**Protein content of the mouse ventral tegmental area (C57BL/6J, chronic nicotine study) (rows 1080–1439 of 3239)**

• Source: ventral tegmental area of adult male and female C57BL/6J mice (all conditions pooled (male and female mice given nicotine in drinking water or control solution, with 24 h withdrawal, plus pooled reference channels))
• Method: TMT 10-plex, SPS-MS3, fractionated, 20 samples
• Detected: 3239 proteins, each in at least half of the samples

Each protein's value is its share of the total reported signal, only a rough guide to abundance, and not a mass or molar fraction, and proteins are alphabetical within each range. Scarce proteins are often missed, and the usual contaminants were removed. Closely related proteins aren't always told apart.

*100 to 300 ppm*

| Gene | Protein id | Description |
| --- | --- | --- |
| Abce1 | P61222 | ATP-binding cassette sub-family E member 1 |
| Abhd12 | Q99LR1 | Lysophosphatidylserine lipase ABHD12 |
| Acadvl | P50544 | Very long-chain specific acyl-CoA dehydrogenase, mitochondrial |
| Acot11 | Q8VHQ9 | Acyl-coenzyme A thioesterase 11 |
| Acot13 | Q9CQR4 | Acyl-coenzyme A thioesterase 13 |
| Acot2 | Q9QYR9 | Acyl-coenzyme A thioesterase 2, mitochondrial |
| Acp1 | Q9D358 | Low molecular weight phosphotyrosine protein phosphatase |
| Actr10 | Q9QZB7 | Actin-related protein 10 |
| Actr1a | P61164 | Alpha-centractin |
| Acyp1 | P56376 | Acylphosphatase-1 |
| Acyp2 | P56375 | Acylphosphatase-2 |
| Agpat4 | Q8K4X7 | 1-acyl-sn-glycerol-3-phosphate acyltransferase delta |
| Ahi1 | Q8K3E5 | Jouberin |
| Aimp1 | P31230 | Aminoacyl tRNA synthase complex-interacting multifunctional protein 1 |
| Ak2 | Q9WTP6 | Adenylate kinase 2, mitochondrial |
| Ak4 | Q9WUR9 | Adenylate kinase 4, mitochondrial |
| Aldh1b1 | Q9CZS1 | Aldehyde dehydrogenase X, mitochondrial |
| Aldh3a2 | P47740 | Aldehyde dehydrogenase family 3 member A2 |
| Aldh4a1 | Q8CHT0 | Delta-1-pyrroline-5-carboxylate dehydrogenase, mitochondrial |
| Ap1m1 | P35585 | AP-1 complex subunit mu-1 |
| Ap3m2 | Q8R2R9 | AP-3 complex subunit mu-2 |
| Apmap | Q9D7N9 | Adipocyte plasma membrane-associated protein |
| Appl1 | Q8K3H0 | DCC-interacting protein 13-alpha |
| Aqp4 | P55088 | Aquaporin-4 |
| Arf5 | P84084 | ADP-ribosylation factor 5 |
| Arhgap1 | Q5FWK3 | Rho GTPase-activating protein 1 |
| Arhgap35 | Q91YM2 | Rho GTPase-activating protein 35 |
| Armc6 | Q8BNU0 | Armadillo repeat-containing protein 6 |
| Arpc5l | Q9D898 | Actin-related protein 2/3 complex subunit 5-like protein |
| Arrb1 | Q8BWG8 | Beta-arrestin-1 |
| Atad3a | Q925I1 | ATPase family AAA domain-containing protein 3A |
| Atp2b4 | Q6Q477 | Plasma membrane calcium-transporting ATPase 4 |
| Atp5f1d | Q9D3D9 | ATP synthase F(1) complex subunit delta, mitochondrial |
| Atp5if1 | O35143 | ATPase inhibitor, mitochondrial |
| Atp5mj | P56379 | ATP synthase F(0) complex subunit j, mitochondrial |
| Atp5mk | Q78IK2 | ATP synthase F(0) complex subunit k, mitochondrial |
| Atp6v1g2 | Q9WTT4 | V-type proton ATPase subunit G 2 |
| Atp8a2 | P98200 | Phospholipid-transporting ATPase IB |
| Baiap3 | Q80TT2 | BAI1-associated protein 3 |
| Bcs1l | Q9CZP5 | Mitochondrial chaperone BCS1 |
| Brox | Q8K2Q7 | BRO1 domain-containing protein BROX |
| Brsk1 | Q5RJI5 | Serine/threonine-protein kinase BRSK1 |
| Calu | O35887 | Calumenin |
| Camk1 | Q91YS8 | Calcium/calmodulin-dependent protein kinase type 1 |
| Caprin1 | Q60865 | Caprin-1 |
| Cars1 | Q9ER72 | Cysteine--tRNA ligase, cytoplasmic |
| Cat | P24270 | Catalase |
| Cbx3 | P23198 | Chromobox protein homolog 3 |
| Cd47 | Q61735 | Leukocyte surface antigen CD47 |
| Cd82 | P40237 | CD82 antigen |
| Cds2 | Q99L43 | Phosphatidate cytidylyltransferase 2 |
| Chl1 | P70232 | Neural cell adhesion molecule L1-like protein |
| Chmp4b | Q9D8B3 | Charged multivesicular body protein 4b |
| Chordc1 | Q9D1P4 | Cysteine and histidine-rich domain-containing protein 1 |
| Ckap4 | Q8BMK4 | Cytoskeleton-associated protein 4 |
| Clip1 | Q922J3 | CAP-Gly domain-containing linker protein 1 |
| Clpp | O88696 | ATP-dependent Clp protease proteolytic subunit, mitochondrial |
| Clptm1 | Q8VBZ3 | Putative lipid scramblase CLPTM1 |
| Cmpk2 | Q3U5Q7 | UMP-CMP kinase 2, mitochondrial |
| Comtd1 | Q8BIG7 | Catechol O-methyltransferase domain-containing protein 1 |
| Copa | Q8CIE6 | Coatomer subunit alpha |
| Copb1 | Q9JIF7 | Coatomer subunit beta |
| Copg1 | Q9QZE5 | Coatomer subunit gamma-1 |
| Cops3 | O88543 | COP9 signalosome complex subunit 3 |
| Cops7a | Q9CZ04 | COP9 signalosome complex subunit 7a |
| Cpne1 | Q8C166 | Copine-1 |
| Cst3 | P21460 | Cystatin-C |
| Ctnnd2 | O35927 | Catenin delta-2 |
| Ctsb | P10605 | Cathepsin B |
| Cul1 | Q9WTX6 | Cullin-1 |
| Cyb5b | Q9CQX2 | Cytochrome b5 type B |
| Cyb5r1 | Q9DB73 | NADH-cytochrome b5 reductase 1 |
| Dclk2 | Q6PGN3 | Serine/threonine-protein kinase DCLK2 |
| Dctn4 | Q8CBY8 | Dynactin subunit 4 |
| Ddx39b | Q9Z1N5 | Spliceosome RNA helicase Ddx39b |
| Dhrs4 | Q99LB2 | Dehydrogenase/reductase SDR family member 4 |
| Dhx9 | O70133 | ATP-dependent RNA helicase A |
| Dip2a | Q8BWT5 | Disco-interacting protein 2 homolog A |
| Dip2b | Q3UH60 | Disco-interacting protein 2 homolog B |
| Diras1 | Q91Z61 | GTP-binding protein Di-Ras1 |
| Diras2 | Q5PR73 | GTP-binding protein Di-Ras2 |
| Dlg1 | Q811D0 | Disks large homolog 1 |
| Dnajc11 | Q5U458 | DnaJ homolog subfamily C member 11 |
| Dpp3 | Q99KK7 | Dipeptidyl peptidase 3 |
| Dusp3 | Q9D7X3 | Dual specificity protein phosphatase 3 |
| Dync1i1 | O88485 | Cytoplasmic dynein 1 intermediate chain 1 |
| Dynll1 | P63168 | Dynein light chain 1, cytoplasmic |
| Dynlrb1 | P62627 | Dynein light chain roadblock-type 1 |
| Eef1d | P57776 | Elongation factor 1-delta |
| Efr3b | Q6ZQ18 | Protein EFR3 homolog B |
| Eif2s1 | Q6ZWX6 | Eukaryotic translation initiation factor 2 subunit 1 |
| Eif3j1/Eif3j2 | Q3UGC7 | Eukaryotic translation initiation factor 3 subunit J-A |
| Eif3l | Q8QZY1 | Eukaryotic translation initiation factor 3 subunit L |
| Eif4a1 | P60843 | Eukaryotic initiation factor 4A-I |
| Eif4b | Q8BGD9 | Eukaryotic translation initiation factor 4B |
| Eif4h | Q9WUK2 | Eukaryotic translation initiation factor 4H |
| Eif5 | P59325 | Eukaryotic translation initiation factor 5 |
| Enpp6 | Q8BGN3 | Glycerophosphocholine cholinephosphodiesterase ENPP6 |
| Epn1 | Q80VP1 | Epsin-1 |
| Erh | P84089 | Enhancer of rudimentary homolog |
| Erp29 | P57759 | Endoplasmic reticulum resident protein 29 |
| Erp44 | Q9D1Q6 | Endoplasmic reticulum resident protein 44 |
| Exoc7 | O35250 | Exocyst complex component 7 |
| Fah | P35505 | Fumarylacetoacetase |
| Fahd2a | Q3TC72 | Oxaloacetate tautomerase Fahd2a, mitochondrial |
| Farsa | Q8C0C7 | Phenylalanine--tRNA ligase alpha subunit |
| Farsb | Q9WUA2 | Phenylalanine--tRNA ligase beta subunit |
| Fbl | P35550 | rRNA 2'-O-methyltransferase fibrillarin |
| Fhl1 | P97447 | Four and a half LIM domains protein 1 |
| Fkbp3 | Q62446 | Peptidyl-prolyl cis-trans isomerase FKBP3 |
| Fkbp8 | O35465 | Peptidyl-prolyl cis-trans isomerase FKBP8 |
| Flna | Q8BTM8 | Filamin-A |
| Fmnl2 | A2APV2 | Formin-like protein 2 |
| Fn3krp | Q8K274 | Ketosamine-3-kinase |
| Fnbp1 | Q80TY0 | Formin-binding protein 1 |
| Fundc2 | Q9D6K8 | FUN14 domain-containing protein 2 |
| Gabra1 | P62812 | Gamma-aminobutyric acid receptor subunit alpha-1 |
| Gclm | O09172 | Glutamate--cysteine ligase regulatory subunit |
| Gcsh | Q91WK5 | Glycine cleavage system H protein, mitochondrial |
| Gdpd1 | Q9CRY7 | Lysophospholipase D GDPD1 |
| Gjc3 | Q921C1 | Gap junction gamma-3 protein |
| Glrx | Q9QUH0 | Glutaredoxin-1 |
| Gng12 | Q9DAS9 | Guanine nucleotide-binding protein G(I)/G(S)/G(O) subunit gamma-12 |
| Gnpda1 | O88958 | Glucosamine-6-phosphate deaminase 1 |
| Gpr158 | Q8C419 | Metabotropic glycine receptor |
| Gps1 | Q99LD4 | COP9 signalosome complex subunit 1 |
| Gpx1 | P11352 | Glutathione peroxidase 1 |
| Gspt1 | Q8R050 | Eukaryotic peptide chain release factor GTP-binding subunit ERF3A |
| Gss | P51855 | Glutathione synthetase |
| Gstm7/Gstm2 | Q80W21 | Glutathione S-transferase Mu 7 |
| Gsto1 | O09131 | Glutathione S-transferase omega-1 |
| Gstz1 | Q9WVL0 | Maleylacetoacetate isomerase |
| Hacd3 | Q8K2C9 | Very-long-chain (3R)-3-hydroxyacyl-CoA dehydratase 3 |
| Hadh | Q61425 | Hydroxyacyl-coenzyme A dehydrogenase, mitochondrial |
| Hapln2 | Q9ESM3 | Hyaluronan and proteoglycan link protein 2 |
| Hdgfl3 | Q9JMG7 | Hepatoma-derived growth factor-related protein 3 |
| Hexb | P20060 | Beta-hexosaminidase subunit beta |
| Hibadh | Q99L13 | 3-hydroxyisobutyrate dehydrogenase, mitochondrial |
| Hip1r | Q9JKY5 | Huntingtin-interacting protein 1-related protein |
| Hmgb1 | P63158 | High mobility group protein B1 |
| Hmgcs1 | Q8JZK9 | Hydroxymethylglutaryl-CoA synthase, cytoplasmic |
| Hnmt | Q91VF2 | Histamine N-methyltransferase |
| Hnrnpa0 | Q9CX86 | Heterogeneous nuclear ribonucleoprotein A0 |
| Hnrnpab | Q99020 | Heterogeneous nuclear ribonucleoprotein A/B |
| Hook3 | Q8BUK6 | Protein Hook homolog 3 |
| Hpcal4 | Q8BGZ1 | Hippocalcin-like protein 4 |
| Hsd17b12 | O70503 | Very-long-chain 3-oxoacyl-CoA reductase |
| Hsd17b4 | P51660 | Peroxisomal multifunctional enzyme type 2 |
| Hsdl2 | Q2TPA8 | Hydroxysteroid dehydrogenase-like protein 2 |
| Hspa1a/Hspa1b | Q61696 | Heat shock 70 kDa protein 1A |
| Huwe1 | Q7TMY8 | E3 ubiquitin-protein ligase HUWE1 |
| Hycc2 | Q8C729 | Hyccin 2 |
| Ilf3 | Q9Z1X4 | Interleukin enhancer-binding factor 3 |
| Iqsec3 | Q3TES0 | IQ motif and SEC7 domain-containing protein 3 |
| Isoc2a | P85094 | Isochorismatase domain-containing protein 2A |
| Itgb1 | P09055 | Integrin beta-1 |
| Itpa | Q9D892 | Inosine triphosphate pyrophosphatase |
| Jam3 | Q9D8B7 | Junctional adhesion molecule C |
| Ktn1 | Q61595 | Kinectin |
| Lamp1 | P11438 | Lysosome-associated membrane glycoprotein 1 |
| Lancl1 | O89112 | Glutathione S-transferase LANCL1 |
| Lars1 | Q8BMJ2 | Leucine--tRNA ligase, cytoplasmic |
| Lgals1 | P16045 | Galectin-1 |
| Lgalsl | Q8VED9 | Galectin-related protein |
| Lgi2 | Q8K4Z0 | Leucine-rich repeat LGI family member 2 |
| Lin7c | O88952 | Protein lin-7 homolog C |
| Llgl1 | Q80Y17 | Lethal(2) giant larvae protein homolog 1 |
| Lnpk | Q7TQ95 | Endoplasmic reticulum junction formation protein lunapark |
| Lrrc47 | Q505F5 | Leucine-rich repeat-containing protein 47 |
| Lrrc57 | Q9D1G5 | Leucine-rich repeat-containing protein 57 |
| Lrrc59 | Q922Q8 | Leucine-rich repeat-containing protein 59 |
| Lypla1 | P97823 | Acyl-protein thioesterase 1 |
| Lztfl1 | Q9JHQ5 | Leucine zipper transcription factor-like protein 1 |
| Madd | Q80U28 | MAP kinase-activating death domain protein |
| Map2k4 | P47809 | Dual specificity mitogen-activated protein kinase kinase 4 |
| Mark1 | Q8VHJ5 | Serine/threonine-protein kinase MARK1 |
| Mars1 | Q68FL6 | Methionine--tRNA ligase, cytoplasmic |
| Mccc1 | Q99MR8 | Methylcrotonoyl-CoA carboxylase subunit alpha, mitochondrial |
| Mccc2 | Q3ULD5 | Methylcrotonoyl-CoA carboxylase beta chain, mitochondrial |
| Me2 | Q99KE1 | NAD-dependent malic enzyme, mitochondrial |
| Me3 | Q8BMF3 | NADP-dependent malic enzyme, mitochondrial |
| Mff | Q6PCP5 | Mitochondrial fission factor |
| Mob4 | Q6PEB6 | MOB-like protein phocein |
| Mpc2 | Q9D023 | Mitochondrial pyruvate carrier 2 |
| Mpi | Q924M7 | Mannose-6-phosphate isomerase |
| Mpp2 | Q9WV34 | MAGUK p55 subfamily member 2 |
| Mrpl12 | Q9DB15 | Large ribosomal subunit protein bL12m |
| Mt3 | P28184 | Metallothionein-3 |
| Mtarc2 | Q922Q1 | Mitochondrial amidoxime reducing component 2 |
| Mtch2 | Q791V5 | Mitochondrial carrier homolog 2 |
| Mtor | Q9JLN9 | Serine/threonine-protein kinase mTOR |
| Mtpn | P62774 | Myotrophin |
| Myef2 | Q8C854 | Myelin expression factor 2 |
| Myl12b | Q3THE2 | Myosin regulatory light chain 12B |
| Myo6 | Q64331 | Unconventional myosin-VI |
| Naca | Q60817 | Nascent polypeptide-associated complex subunit alpha |
| Nadk2 | Q8C5H8 | NAD kinase 2, mitochondrial |
| Nae1 | Q8VBW6 | NEDD8-activating enzyme E1 regulatory subunit |
| Naxd | Q9CZ42 | ATP-dependent (S)-NAD(P)H-hydrate dehydratase |
| Nbea | Q9EPN1 | Neurobeachin |
| Ncald | Q91X97 | Neurocalcin-delta |
| Ncan | P55066 | Neurocan core protein |
| Ndufaf2 | Q59J78 | NADH dehydrogenase [ubiquinone] 1 alpha subcomplex assembly factor 2 |
| Ndufb8 | Q9D6J5 | NADH dehydrogenase [ubiquinone] 1 beta subcomplex subunit 8, mitochondrial |
| Nit1 | Q8VDK1 | Deaminated glutathione amidase |
| Nit2 | Q9JHW2 | Omega-amidase NIT2 |
| Nme2 | Q01768 | Nucleoside diphosphate kinase B |
| Nova1 | Q9JKN6 | RNA-binding protein Nova-1 |
| Nucb1 | Q02819 | Nucleobindin-1 |
| Nudt3 | Q9JI46 | Diphosphoinositol polyphosphate phosphohydrolase 1 |
| Nutf2 | P61971 | Nuclear transport factor 2 |
| Ociad1 | Q9CRD0 | OCIA domain-containing protein 1 |
| Ogt | Q8CGY8 | UDP-N-acetylglucosamine--peptide N-acetylglucosaminyltransferase 110 kDa subunit |
| Osbp | Q3B7Z2 | Oxysterol-binding protein 1 |
| Osbpl1a | Q91XL9 | Oxysterol-binding protein-related protein 1 |
| Pak2 | Q8CIN4 | Serine/threonine-protein kinase PAK 2 |
| Pak3 | Q61036 | Serine/threonine-protein kinase PAK 3 |
| Pakap | O54931 | PALM2-AKAP2 fusion protein |
| Pam | P97467 | Peptidyl-glycine alpha-amidating monooxygenase |
| Pdia6 | Q922R8 | Protein disulfide-isomerase A6 |
| Pdk2 | Q9JK42 | [Pyruvate dehydrogenase (acetyl-transferring)] kinase isozyme 2, mitochondrial |
| Pdpk1 | Q9Z2A0 | 3-phosphoinositide-dependent protein kinase 1 |
| Pepd | Q11136 | Xaa-Pro dipeptidase |
| Pfdn5 | Q9WU28 | Prefoldin subunit 5 |
| Pfdn6 | Q03958 | Prefoldin subunit 6 |
| Pgls | Q9CQ60 | 6-phosphogluconolactonase |
| Phpt1 | Q9DAK9 | 14 kDa phosphohistidine phosphatase |
| Pithd1 | Q8BWR2 | PITH domain-containing protein 1 |
| Pitpnc1 | Q8K4R4 | Cytoplasmic phosphatidylinositol transfer protein 1 |
| Pitpnm1 | O35954 | Membrane-associated phosphatidylinositol transfer protein 1 |
| Pitrm1 | Q8K411 | Presequence protease, mitochondrial |
| Plaa | P27612 | Phospholipase A-2-activating protein |
| Pmm1 | O35621 | Phosphomannomutase 1 |
| Pnp | P23492 | Purine nucleoside phosphorylase |
| Ppif | Q99KR7 | Peptidyl-prolyl cis-trans isomerase F, mitochondrial |
| Ppp1r9b | Q6R891 | Neurabin-2 |
| Ppp2r5c | Q60996 | Serine/threonine-protein phosphatase 2A 56 kDa regulatory subunit gamma isoform |
| Ppp3cb | P48453 | Serine/threonine-protein phosphatase 2B catalytic subunit beta isoform |
| Praf2 | Q9JIG8 | PRA1 family protein 2 |
| Prkar1b | P12849 | cAMP-dependent protein kinase type I-beta regulatory subunit |
| Prkcsh | O08795 | Glucosidase 2 subunit beta |
| Prrt2 | E9PUL5 | Proline-rich transmembrane protein 2 |
| Prxl2b | Q9DB60 | Prostamide/prostaglandin F synthase |
| Psmb2 | Q9R1P3 | Proteasome subunit beta type-2 |
| Psmb4 | P99026 | Proteasome subunit beta type-4 |
| Psmb7 | P70195 | Proteasome subunit beta type-7 |
| Psmd11 | Q8BG32 | 26S proteasome non-ATPase regulatory subunit 11 |
| Psmd12 | Q9D8W5 | 26S proteasome non-ATPase regulatory subunit 12 |
| Psmd13 | Q9WVJ2 | 26S proteasome non-ATPase regulatory subunit 13 |
| Psmd14 | O35593 | 26S proteasome non-ATPase regulatory subunit 14 |
| Psmd5 | Q8BJY1 | 26S proteasome non-ATPase regulatory subunit 5 |
| Psmd9 | Q9CR00 | 26S proteasome non-ATPase regulatory subunit 9 |
| Pspc1 | Q8R326 | Paraspeckle component 1 |
| Ptma | P26350 | Prothymosin alpha |
| Pycr2 | Q922Q4 | Pyrroline-5-carboxylate reductase 2 |
| Rab11fip5 | Q8R361 | Rab11 family-interacting protein 5 |
| Rab12 | P35283 | Ras-related protein Rab-12 |
| Rab27b | Q99P58 | Ras-related protein Rab-27B |
| Rab31 | Q921E2 | Ras-related protein Rab-31 |
| Rab35 | Q6PHN9 | Ras-related protein Rab-35 |
| Rab4b | Q91ZR1 | Ras-related protein Rab-4B |
| Rab5a | Q9CQD1 | Ras-related protein Rab-5A |
| Rab5c | P35278 | Ras-related protein Rab-5C |
| Rab6a | P35279 | Ras-related protein Rab-6A |
| Rangap1 | P46061 | Ran GTPase-activating protein 1 |
| Rap1b | Q99JI6 | Ras-related protein Rap-1b |
| Rap2b | P61226 | Ras-related protein Rap-2b |
| Rapgef4 | Q9EQZ6 | Rap guanine nucleotide exchange factor 4 |
| Reep5 | Q60870 | Receptor expression-enhancing protein 5 |
| Rmdn3 | Q3UJU9 | Regulator of microtubule dynamics protein 3 |
| Rnf14 | Q9JI90 | E3 ubiquitin-protein ligase RNF14 |
| Rnmt | Q9D0L8 | mRNA cap guanine-N(7) methyltransferase |
| Rpl18 | P35980 | Large ribosomal subunit protein eL18 |
| Rpl23 | P62830 | Large ribosomal subunit protein uL14 |
| Rpl27 | P61358 | Large ribosomal subunit protein eL27 |
| Rpl28 | P41105 | Large ribosomal subunit protein eL28 |
| Rpl31 | P62900 | Large ribosomal subunit protein eL31 |
| Rpl32 | P62911 | Large ribosomal subunit protein eL32 |
| Rpn2 | Q9DBG6 | Dolichyl-diphosphooligosaccharide--protein glycosyltransferase subunit 2 |
| Rps10 | P63325 | Small ribosomal subunit protein eS10 |
| Rps15a | P62245 | Small ribosomal subunit protein uS8 |
| Rps20 | P60867 | Small ribosomal subunit protein uS10 |
| Rps25 | P62852 | Small ribosomal subunit protein eS25 |
| Rps7 | P62082 | Small ribosomal subunit protein eS7 |
| Rps8 | P62242 | Small ribosomal subunit protein eS8 |
| Rragc | Q99K70 | Ras-related GTP-binding protein C |
| Rrbp1 | Q99PL5 | Ribosome-binding protein 1 |
| Ruvbl2 | Q9WTM5 | RuvB-like 2 |
| S100a1 | P56565 | Protein S100-A1 |
| Sae1 | Q9R1T2 | SUMO-activating enzyme subunit 1 |
| Safb | D3YXK2 | Scaffold attachment factor B1 |
| Sbf1 | Q6ZPE2 | Myotubularin-related protein 5 |
| Scrn3 | Q3TMH2 | Secernin-3 |
| Sdr39u1 | Q5M8N4 | Epimerase family protein SDR39U1 |
| Sec31a | Q3UPL0 | Protein transport protein Sec31A |
| Septin11 | Q8C1B7 | Septin-11 |
| Serpina1b | P22599 | Alpha-1-antitrypsin 1-2 |
| Serpina3k | P07759 | Serine protease inhibitor A3K |
| Serpinb6 | Q60854 | Serpin B6 |
| Set | Q9EQU5 | Protein SET |
| Setd7 | Q8VHL1 | Histone-lysine N-methyltransferase SETD7 |
| Sfxn1 | Q99JR1 | Sideroflexin-1 |
| Sgtb | Q8VD33 | Small glutamine-rich tetratricopeptide repeat-containing protein beta |
| Sh3gl3 | Q62421 | Endophilin-A3 |
| Sirpa | P97797 | Tyrosine-protein phosphatase non-receptor type substrate 1 |
| Slc17a6 | Q8BLE7 | Vesicular glutamate transporter 2 |
| Slc1a4 | O35874 | Neutral amino acid transporter A |
| Slc25a1 | Q8JZU2 | Tricarboxylate transport protein, mitochondrial |
| Slc25a46 | Q9CQS4 | Mitochondrial outer membrane protein SLC25A46 |
| Slc27a4 | Q91VE0 | Long-chain fatty acid transport protein 4 |
| Slc4a10 | Q5DTL9 | Sodium-driven chloride bicarbonate exchanger |
| Slc9a1 | Q61165 | Sodium/hydrogen exchanger 1 |
| Smap1 | Q91VZ6 | Stromal membrane-associated protein 1 |
| Sncb | Q91ZZ3 | Beta-synuclein |
| Snph | Q80U23 | Syntaphilin |
| Snx2 | Q9CWK8 | Sorting nexin-2 |
| Snx27 | Q3UHD6 | Sorting nexin-27 |
| Snx3 | O70492 | Sorting nexin-3 |
| Sord | Q64442 | Sorbitol dehydrogenase |
| Specc1 | Q5SXY1 | Cytospin-B |
| Srgap2 | Q91Z67 | SLIT-ROBO Rho GTPase-activating protein 2 |
| Sri | Q6P069 | Sorcin |
| Stmn2 | P55821 | Stathmin-2 |
| Strn | O55106 | Striatin |
| Stx12 | Q9ER00 | Syntaxin-12 |
| Stx7 | O70439 | Syntaxin-7 |
| Stxbp3 | Q60770 | Syntaxin-binding protein 3 |
| Syn3 | Q8JZP2 | Synapsin-3 |
| Syngr3 | Q8R191 | Synaptogyrin-3 |
| Tbca | P48428 | Tubulin-specific chaperone A |
| Tbcb | Q9D1E6 | Tubulin-folding cofactor B |
| Tbcd | Q8BYA0 | Tubulin-specific chaperone D |
| Tfam | P40630 | Transcription factor A, mitochondrial |
| Them4 | Q3UUI3 | Acyl-coenzyme A thioesterase THEM4 |
| Timm10 | P62073 | Mitochondrial import inner membrane translocase subunit Tim10 |
| Tln1 | P26039 | Talin-1 |
| Tomm40 | Q9QYA2 | Mitochondrial import receptor subunit TOM40 homolog |
| Tpd52 | Q62393 | Tumor protein D52 |
| Tpd52l2 | Q9CYZ2 | Tumor protein D54 |
| Tph2 | Q8CGV2 | Tryptophan 5-hydroxylase 2 |
| Tprg1l | Q9DBS2 | Tumor protein p63-regulated gene 1-like protein |
| Traf3 | Q60803 | TNF receptor-associated factor 3 |
| Trim3 | Q9R1R2 | Tripartite motif-containing protein 3 |
| Twf1 | Q91YR1 | Twinfilin-1 |
| Uba2 | Q9Z1F9 | SUMO-activating enzyme subunit 2 |
| Ube2k | P61087 | Ubiquitin-conjugating enzyme E2 K |
| Ube2v1 | Q9CZY3 | Ubiquitin-conjugating enzyme E2 variant 1 |
| Ube3a | O08759 | Ubiquitin-protein ligase E3A |
| Ubqln1 | Q8R317 | Ubiquilin-1 |
| Ubqln2 | Q9QZM0 | Ubiquilin-2 |
| Usp7 | Q6A4J8 | Ubiquitin carboxyl-terminal hydrolase 7 |
| Vps26b | Q8C0E2 | Vacuolar protein sorting-associated protein 26B |
| Vps4a | Q8VEJ9 | Vacuolar protein sorting-associated protein 4A |
| Vta1 | Q9CR26 | Vacuolar protein sorting-associated protein VTA1 homolog |
| Vwa8 | Q8CC88 | von Willebrand factor A domain-containing protein 8 |
| Wbp2 | P97765 | WW domain-binding protein 2 |
| Wdr47 | Q8CGF6 | WD repeat-containing protein 47 |
| Wipf2 | Q6PEV3 | WAS/WASL-interacting protein family member 2 |
| Xpo7 | Q9EPK7 | Exportin-7 |
| Ykt6 | Q9CQW1 | Synaptobrevin homolog YKT6 |